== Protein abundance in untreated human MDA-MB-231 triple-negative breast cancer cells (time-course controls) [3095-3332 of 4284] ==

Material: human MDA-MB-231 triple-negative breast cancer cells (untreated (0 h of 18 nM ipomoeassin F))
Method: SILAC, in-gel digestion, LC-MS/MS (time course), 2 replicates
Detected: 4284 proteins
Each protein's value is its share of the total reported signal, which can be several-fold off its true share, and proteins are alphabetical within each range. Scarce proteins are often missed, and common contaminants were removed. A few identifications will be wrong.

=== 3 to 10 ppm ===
ABCB7 – Iron-sulfur clusters transporter ABCB7, mitochondrial
ABCC1 – Multidrug resistance-associated protein 1
ABHD11 – sn-1-specific diacylglycerol lipase ABHD11
ACBD7 – Acyl-CoA-binding domain-containing protein 7
ADAM17 – Disintegrin and metalloproteinase domain-containing protein 17
AGA – N(4)-(beta-N-acetylglucosaminyl)-L-asparaginase
AIFM2 – Ferroptosis suppressor protein 1
AJUBA – LIM domain-containing protein ajuba
ALDH4A1 – Delta-1-pyrroline-5-carboxylate dehydrogenase, mitochondrial
ANAPC7 – Anaphase-promoting complex subunit 7
ANXA8L1/ANXA8 – Annexin A8-like protein 1
AP1S2 – AP-1 complex subunit sigma-2
APIP – Methylthioribulose-1-phosphate dehydratase
APPL1 – DCC-interacting protein 13-alpha
ARAF – Serine/threonine-protein kinase A-Raf
ARG2 – Arginase-2, mitochondrial
ARHGAP35 – Rho GTPase-activating protein 35
ARHGEF10 – Rho guanine nucleotide exchange factor 10
ARMC1 – Armadillo repeat-containing protein 1
ARPIN – Arpin
ATL2 – Atlastin-2
ATXN2 – Ataxin-2
BCAR3 – Breast cancer anti-estrogen resistance protein 3
BCAT1 – Branched-chain-amino-acid aminotransferase, cytosolic
BDH1 – D-beta-hydroxybutyrate dehydrogenase, mitochondrial
BET1L – BET1-like protein
BID – BH3-interacting domain death agonist
BMS1 – Ribosome biogenesis protein BMS1 homolog
BPIFA1 – BPI fold-containing family A member 1
CARD19 – Caspase recruitment domain-containing protein 19
CASP6 – Caspase-6
CCND1 – G1/S-specific cyclin-D1
CD81 – CD81 antigen
CDC123 – Translation initiation factor eIF2 assembly protein
CDC34 – Ubiquitin-conjugating enzyme E2 R1
CDC42EP3 – Cdc42 effector protein 3
CDCA3 – Cell division cycle-associated protein 3
CDIPT – CDP-diacylglycerol--inositol 3-phosphatidyltransferase
CDK11B/CDK11A – Cyclin-dependent kinase 11B
CDS2 – Phosphatidate cytidylyltransferase 2
CEMIP2 – Cell surface hyaluronidase CEMIP2
CGAS – Cyclic GMP-AMP synthase
CIAO2A – Cytosolic iron-sulfur assembly component 2A
CKS2 – Cyclin-dependent kinases regulatory subunit 2
CLPTM1L – Lipid scramblase CLPTM1L
CNPY3 – Protein canopy homolog 3
CRIPT – Cysteine-rich PDZ-binding protein
CRYBG1 – Beta/gamma crystallin domain-containing protein 1
CUL3 – Cullin-3
CXorf38 – Uncharacterized protein CXorf38
DAGLB – Diacylglycerol lipase-beta
DCAF16 – DDB1- and CUL4-associated factor 16
DDX49 – Probable ATP-dependent RNA helicase DDX49
DHRS7B – Dehydrogenase/reductase SDR family member 7B
DIP2B – Disco-interacting protein 2 homolog B
DNAJB12 – DnaJ homolog subfamily B member 12
DOCK7 – Dedicator of cytokinesis protein 7
DPF2 – Zinc finger protein ubi-d4
DPH5 – Diphthine methyl ester synthase
EFR3B – Protein EFR3 homolog B
EGLN1 – Egl nine homolog 1
EHBP1 – EH domain-binding protein 1
EIF2D – Eukaryotic translation initiation factor 2D
EIF4G3 – Eukaryotic translation initiation factor 4 gamma 3
FAM114A2 – Protein FAM114A2
FDXR – NADPH:adrenodoxin oxidoreductase, mitochondrial
FOSL2 – Fos-related antigen 2
FXN – Frataxin, mitochondrial
GABPA – GA-binding protein alpha chain
GALNT3 – Polypeptide N-acetylgalactosaminyltransferase 3
GATD1 – Glutamine amidotransferase-like class 1 domain-containing protein 1
GIGYF2 – GRB10-interacting GYF protein 2
GMFG – Glia maturation factor gamma
GNB4 – Guanine nucleotide-binding protein subunit beta-4
GNL2 – Nucleolar GTP-binding protein 2
GOLGA3 – Golgin subfamily A member 3
GPHN – Gephyrin
GSK3A – Glycogen synthase kinase-3 alpha
GTF2A1 – Transcription initiation factor IIA subunit 1
GTF2A2 – Transcription initiation factor IIA subunit 2
GTF2E2 – Transcription initiation factor IIE subunit beta
GTPBP10 – GTP-binding protein 10
H6PD – GDH/6PGL endoplasmic bifunctional protein
HAUS4 – HAUS augmin-like complex subunit 4
HSDL1 – Inactive hydroxysteroid dehydrogenase-like protein 1
HSPA14 – Heat shock 70 kDa protein 14
IAH1 – Isoamyl acetate-hydrolyzing esterase 1 homolog
IBA57 – Iron-sulfur cluster assembly factor IBA57, mitochondrial
IMPDH1 – Inosine-5'-monophosphate dehydrogenase 1
KANK2 – KN motif and ankyrin repeat domain-containing protein 2
LAMTOR3 – Ragulator complex protein LAMTOR3
LAS1L – Ribosomal biogenesis protein LAS1L
LCLAT1 – Lysocardiolipin acyltransferase 1
LIG3 – DNA ligase 3
LIPA – Lysosomal acid lipase/cholesteryl ester hydrolase
MAP2K4 – Dual specificity mitogen-activated protein kinase kinase 4
MARK2 – Serine/threonine-protein kinase MARK2
MED27 – Mediator of RNA polymerase II transcription subunit 27
MED30 – Mediator of RNA polymerase II transcription subunit 30
METTL3 – N(6)-adenosine-methyltransferase catalytic subunit METTL3
MFSD1 – Lysosomal dipeptide transporter MFSD1
MFSD10 – Major facilitator superfamily domain-containing protein 10
MICOS13 – MICOS complex subunit MIC13
MIF4GD – MIF4G domain-containing protein
MINK1 – Misshapen-like kinase 1
MOB4 – MOB-like protein phocein
MOCS2 – Molybdopterin synthase catalytic subunit
MPG – DNA-3-methyladenine glycosylase
MRM3 – rRNA methyltransferase 3, mitochondrial
MRPL2 – Large ribosomal subunit protein uL2m
MRPS21 – Small ribosomal subunit protein bS21m
MT-ND5 – NADH-ubiquinone oxidoreductase chain 5
NACC1 – Nucleus accumbens-associated protein 1
NAT1 – Arylamine N-acetyltransferase 1
NCDN – Neurochondrin
NDUFAB1 – Acyl carrier protein, mitochondrial
NDUFC2/NDUFC2-KCTD14 – NADH dehydrogenase [ubiquinone] 1 subunit C2
NEK9 – Serine/threonine-protein kinase Nek9
NES – Nestin
NFKB2 – Nuclear factor NF-kappa-B p100 subunit
NIPSNAP2 – Protein NipSnap homolog 2
NLE1 – Notchless protein homolog 1
NME3 – Nucleoside diphosphate kinase 3
NMRAL1 – NmrA-like family domain-containing protein 1
NOC3L – Nucleolar complex protein 3 homolog
NR2F1/NR2F2/NR2F6 – COUP transcription factor 1
NR3C1 – Glucocorticoid receptor
NUB1 – NEDD8 ultimate buster 1
NUDT16 – U8 snoRNA-decapping enzyme
NUDT9 – ADP-ribose pyrophosphatase, mitochondrial
OGFOD1 – Prolyl 3-hydroxylase OGFOD1
OSBPL10 – Oxysterol-binding protein-related protein 10
P4HA2 – Prolyl 4-hydroxylase subunit alpha-2
PAK4 – Serine/threonine-protein kinase PAK 4
PALS2 – Protein PALS2
PANK3 – Pantothenate kinase 3
PDCD2L – Programmed cell death protein 2-like
PDE6D – Retinal rod rhodopsin-sensitive cGMP 3',5'-cyclic phosphodiesterase subunit delta
PDRG1 – p53 and DNA damage-regulated protein 1
PEX16 – Peroxisomal membrane protein PEX16
PHC2 – Polyhomeotic-like protein 2
PIP4P1 – Type 1 phosphatidylinositol 4,5-bisphosphate 4-phosphatase
PLAAT3 – Phospholipase A and acyltransferase 3
PLCG1 – 1-phosphatidylinositol 4,5-bisphosphate phosphodiesterase gamma-1
POGZ – Pogo transposable element with ZNF domain
POLR1D – DNA-directed RNA polymerases I and III subunit RPAC2
POLR2I – DNA-directed RNA polymerase II subunit RPB9
POMP – Proteasome maturation protein
PPIL4 – Peptidyl-prolyl cis-trans isomerase-like 4
PPP6R1 – Serine/threonine-protein phosphatase 6 regulatory subunit 1
PREB – Guanine nucleotide-exchange factor SEC12
PROCR – Endothelial protein C receptor
PRP4K – Serine/threonine-protein kinase PRP4 homolog
PTK2 – Focal adhesion kinase 1
QSOX2 – Sulfhydryl oxidase 2
QTRT2 – Queuine tRNA-ribosyltransferase accessory subunit 2
RAB27B – Ras-related protein Rab-27B
RAB3D – Ras-related protein Rab-3D
RAB3GAP1 – Rab3 GTPase-activating protein catalytic subunit
RAB4A – Ras-related protein Rab-4A
RABAC1 – Prenylated Rab acceptor protein 1
RALB – Ras-related protein Ral-B
RASAL2 – Ras GTPase-activating protein nGAP
RBM28 – RNA-binding protein 28
REXO4 – RNA exonuclease 4
RIDA – 2-iminobutanoate/2-iminopropanoate deaminase
RIMOC1 – RAB7A-interacting MON1-CCZ1 complex subunit 1
RIPOR1 – Rho family-interacting cell polarization regulator 1
RNASEH2B – Ribonuclease H2 subunit B
RNF113A – E3 ubiquitin-protein ligase RNF113A
RNF114 – E3 ubiquitin-protein ligase RNF114
RNF2 – E3 ubiquitin-protein ligase RING2
RNF5 – E3 ubiquitin-protein ligase RNF5
RNF7 – RING-box protein 2
RPP30 – Ribonuclease P protein subunit p30
RPS6KA4 – Ribosomal protein S6 kinase alpha-4
RRAD – GTP-binding protein RAD
SAMD1 – Sterile alpha motif domain-containing protein 1
SCAF4 – SR-related and CTD-associated factor 4
SDE2 – Splicing regulator SDE2
SDF2L1 – Stromal cell-derived factor 2-like protein 1
SETD3 – Actin-histidine N-methyltransferase
SLAIN2 – SLAIN motif-containing protein 2
SLC25A32 – Solute carrier family 25 member 32
SLC2A3/SLC2A14 – Solute carrier family 2, facilitated glucose transporter member 3
SLC37A4 – Glucose-6-phosphate exchanger SLC37A4
SLC38A1 – Sodium-coupled neutral amino acid symporter 1
SLC39A14 – Metal cation symporter ZIP14
SMARCA1 – SWI/SNF-related matrix-associated actin-dependent regulator of chromatin subfamily A member 1
SMIM13 – Small integral membrane protein 13
SNRNP27 – U4/U6.U5 small nuclear ribonucleoprotein 27 kDa protein
SNX4 – Sorting nexin-4
SPG21 – Maspardin
SPIN1 – Spindlin-1
STIM1 – Stromal interaction molecule 1
STK26 – Serine/threonine-protein kinase 26
STX16 – Syntaxin-16
STX8 – Syntaxin-8
STXBP1 – Syntaxin-binding protein 1
SURF6 – Surfeit locus protein 6
TACC3 – Transforming acidic coiled-coil-containing protein 3
TACSTD2 – Tumor-associated calcium signal transducer 2
TAF2 – Transcription initiation factor TFIID subunit 2
TDP2 – Tyrosyl-DNA phosphodiesterase 2
TIMM21 – Mitochondrial import inner membrane translocase subunit Tim21
TMBIM1 – Protein lifeguard 3
TMEM106B – Transmembrane protein 106B
TMEM192 – Transmembrane protein 192
TNPO3 – Transportin-3
TOM1L2 – TOM1-like protein 2
TOR1B – Torsin-1B
TRAM1 – Translocating chain-associated membrane protein 1
TRIM21 – E3 ubiquitin-protein ligase TRIM21
TRIM32 – E3 ubiquitin-protein ligase TRIM32
TRIP11 – Thyroid receptor-interacting protein 11
TRNT1 – CCA tRNA nucleotidyltransferase 1, mitochondrial
TSEN34 – tRNA-splicing endonuclease subunit Sen34
TTC19 – Tetratricopeptide repeat protein 19, mitochondrial
UBASH3B – Ubiquitin-associated and SH3 domain-containing protein B
UBE2D2 – Ubiquitin-conjugating enzyme E2 D2
UHRF1 – E3 ubiquitin-protein ligase UHRF1
UQCC6 – Ubiquinol-cytochrome c reductase complex assembly factor 6
UQCR10 – Cytochrome b-c1 complex subunit 9
USE1 – Vesicle transport protein USE1
USF3 – Basic helix-loop-helix domain-containing protein USF3
USP47 – Ubiquitin carboxyl-terminal hydrolase 47
UTP15 – U3 small nucleolar RNA-associated protein 15 homolog
VAC14 – Protein VAC14 homolog
VAMP4 – Vesicle-associated membrane protein 4
VMA12 – Vacuolar ATPase assembly protein VMA12
WASHC2C/WASHC2A – WASH complex subunit 2C
WDFY1 – WD repeat and FYVE domain-containing protein 1
WDR37 – WD repeat-containing protein 37
WDR55 – WD repeat-containing protein 55
YIPF6 – Protein YIPF6
YY1/ZFP42 – Transcriptional repressor protein YY1
ZC3H11A – Zinc finger CCCH domain-containing protein 11A
ZNF428 – Zinc finger protein 428